## Drosophila melanogaster iPLA2-VIA (phospholipase A2)

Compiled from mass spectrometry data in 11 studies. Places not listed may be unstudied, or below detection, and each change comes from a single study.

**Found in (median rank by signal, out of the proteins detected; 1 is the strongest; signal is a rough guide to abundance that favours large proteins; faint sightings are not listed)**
S2R+ cells | rank 400 of 4200 (1 study)
S2 cells | rank 460 of 1400 (1 study)
S2 cells (Drosophila melanogaster with Cricket paralysis virus) | rank 460 of 1400 (1 study)
head | rank 1200 of 5300 (3 studies, 790 to 1200)
testis | rank 1300 of 5700 (1 study)
embryo | rank 1100 of 1600 (1 study)
prepupa | rank 2600 of 6900 (1 study)
larva | rank 2500 of 5100 (2 studies, 2400 to 2500)

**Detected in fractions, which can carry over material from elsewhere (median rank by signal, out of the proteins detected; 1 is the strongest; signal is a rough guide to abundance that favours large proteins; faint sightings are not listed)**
S2 cells, lipid droplets | rank 540 of 4100 (1 study)
Kc167 cells, nucleus | rank 980 of 3600 (1 study)